== Lima1 (LIM domain and actin-binding protein 1) in Rattus norvegicus [F1LR10] ==

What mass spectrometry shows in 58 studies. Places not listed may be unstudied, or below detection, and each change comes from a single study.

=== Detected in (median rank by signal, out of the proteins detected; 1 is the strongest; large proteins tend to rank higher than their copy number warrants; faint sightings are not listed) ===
- bone marrow mesenchymal stromal cells [rank 280 of 7300 (1 study)]
- astrocytes [rank 280 of 3700 (1 study)]
- cardiomyocyte-neuron co-culture [rank 380 of 2500 (1 study)]
- spleen [rank 480 of 2600 (1 study)]
- neurointermediate lobe of pituitary [rank 850 of 7400 (2 studies, 830 to 880)]
- INS-1 cells [rank 730 of 5000 (1 study)]
- R28 cells [rank 690 of 4200 (1 study)]
- NR8383 cells [rank 940 of 6000 (1 study)]
- glomerulus [rank 960 of 6200 (1 study)]
- oligodendrocyte precursor cells [rank 740 of 3400 (1 study)]
- submandibular gland [rank 870 of 4700 (1 study)]
- thymus [rank 1000 of 3800 (1 study)]
- INS-1 832/13 cells [rank 1000 of 3200 (1 study)]
- liver [rank 1100 of 3400 (11 studies, middle half 900 to 1300)]
- prostate [rank 1200 of 3900 (1 study)]
- atrial cardiomyocytes [rank 1400 of 4400 (1 study)]
- colon [rank 880 of 1800 (1 study)]
- kidney tubules [rank 1600 of 5900 (1 study)]
- PC12 cells [rank 1200 of 3600 (3 studies, 1100 to 2200)]
- heart [rank 1500 of 4200 (4 studies, 1000 to 1600)]
- cardiac fibroblasts [rank 1200 of 2800 (1 study)]
- kidney [rank 1600 of 4000 (6 studies, 930 to 2100)]
- lateral septum [rank 1600 of 3800 (1 study)]
- cardiomyocytes [rank 1700 of 4000 (3 studies, 1200 to 2000)]
- heart primordium [rank 2400 of 7200 (1 study)]
- lung [rank 2100 of 5100 (3 studies, 920 to 2300)]
- testis [rank 1700 of 3100 (3 studies, 1500 to 3900)]
- Sertoli cells [rank 2100 of 4400 (1 study)]
- INS-1E cells [rank 3200 of 10000 (1 study)]
- brain [rank 1700 of 2800 (3 studies, 1600 to 5100)]
- cortical neurons [rank 2300 of 4700 (1 study)]
- primitive heart tube [rank 3100 of 7100 (1 study)]
- hippocampus [rank 3600 of 8000 (3 studies, 2800 to 4200)]
- spermatocytes [rank 2800 of 4300 (1 study)]
- trigeminal ganglion [rank 3200 of 4800 (1 study)]
- spinal cord [rank 3800 of 6200 (3 studies, 3200 to 4900)]
- frontal cortex [rank 4000 of 6700 (1 study)]

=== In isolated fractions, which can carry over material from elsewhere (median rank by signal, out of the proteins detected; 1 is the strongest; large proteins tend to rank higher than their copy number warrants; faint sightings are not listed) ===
- INS-1E cells, nucleus [rank 530 of 9300 (1 study)]
- right ventricle, mitochondria [rank 400 of 2500 (1 study)]
- L6 myoblasts, membranes [rank 820 of 6200 (1 study)]

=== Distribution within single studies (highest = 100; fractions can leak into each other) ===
- spleen 100, liver 79, kidney 53, lung 42, down to brain 17
- kidney 100, lung 90, skeletal muscle 57, testis 34
- tumor cell spheroids 100, microvascular fragment spheroids 86, angiotumoroids 38
- fractions of INS-1E cells: nucleus 100, whole 6, cytoplasm 4, membranes 2

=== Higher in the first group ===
- 1 day of differentiation vs undifferentiated myoblasts — membrane-enriched fraction of rat L6 myoblast cell line differentiated into myotubes — 1.3-fold (n=3)
- ZSF1 obese HFpEF vs WKY control — liver of rats — 1.8-fold (n=5)
- Tbx18 transduction vs GFP transduction — neonatal rat ventricular myocytes in culture — 2.6-fold (n=5)

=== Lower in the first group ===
- angiotumoroid (tumor cells plus microvascular fragments) vs tumor cell spheroid — angiotumoroids of primary rat breast tumor cells co-cultured with adipose-derived microvascular fragments in low-attachment culture vs spheroids of primary rat breast tumor cells grown in low-attachment culture — 2.5-fold (n=4)
- angiotumoroid (tumor cells plus microvascular fragments) vs microvascular fragment spheroid — angiotumoroids of primary rat breast tumor cells co-cultured with adipose-derived microvascular fragments in low-attachment culture vs spheroids of rat adipose-derived microvascular fragments grown in low-attachment culture — 2.1-fold (n=4)

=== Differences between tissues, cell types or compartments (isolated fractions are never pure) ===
- cardiac fibroblasts vs cardiomyocytes — Rattus norvegicus — 2.6-fold higher (n=3)
- defect callus with scaffold vs contralateral bone, non-diabetic rats, 21 days — femoral bone tissue of rats — 1.8-fold higher (n=4)
- defect callus with scaffold vs contralateral bone, diabetic rats, 21 days — femoral bone tissue of rats — 1.5-fold higher (n=4)
- cytoplasm vs total lysate — Rattus norvegicus INS-1E cells — 2.4-fold lower (n=3)
- membrane fraction vs total lysate — Rattus norvegicus INS-1E cells — 4-fold lower (n=3)
- nucleus vs total lysate — Rattus norvegicus INS-1E cells — 16-fold higher (n=3)
- tubules vs glomeruli, after ex vivo perifusion — Rattus norvegicus — 2.3-fold lower (n=3)
- liver vs brain — Rattus norvegicus — 4.2-fold higher (n=8, technical repeats)
- testis vs liver, both fresh frozen — Rattus norvegicus — 3.5-fold lower (n=4)
- testis vs kidney — Rattus norvegicus — 2.8-fold lower (n=4)

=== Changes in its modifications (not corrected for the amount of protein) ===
- S230 phosphorylation (F1LR10): hyperosmotic stress vs untreated — differentiated rat L6 myotubes — 24-fold lower (n=3)
- S344 phosphorylation (F1LR10): hyperosmotic stress vs untreated — differentiated rat L6 myotubes — 2.1-fold higher (n=3)
- S59 phosphorylation (F1LR10): DNP vs untreated — differentiated rat L6 myotubes — 1.8-fold lower (n=4)
- S59 phosphorylation (F1LR10): hyperosmotic stress vs untreated — differentiated rat L6 myotubes — 2.1-fold lower (n=3)
- S603 phosphorylation (F1LR10): aripiprazole vs untreated — differentiated rat L6 myotubes — 1.7-fold lower (n=4)
- S608 phosphorylation (F1LR10): DNP vs untreated — differentiated rat L6 myotubes — 1.7-fold lower (n=4)
- S608 phosphorylation (F1LR10): aripiprazole vs untreated — differentiated rat L6 myotubes — 1.7-fold lower (n=4)
- S653 phosphorylation (F1LR10): myocardial hypertrophy and fibrosis model vs control — rat cardiac cells in an in vitro model of myocardial hypertrophy and fibrosis — 2.4-fold lower (n=3)
- S653 phosphorylation (F1LR10): hyperosmotic stress vs untreated — differentiated rat L6 myotubes — 2.2-fold lower (n=3)
- S737 phosphorylation (F1LR10): aripiprazole vs untreated — differentiated rat L6 myotubes — 2.2-fold higher (n=4)
- S737 phosphorylation (F1LR10): hyperosmotic stress vs untreated — differentiated rat L6 myotubes — 3.2-fold higher (n=3)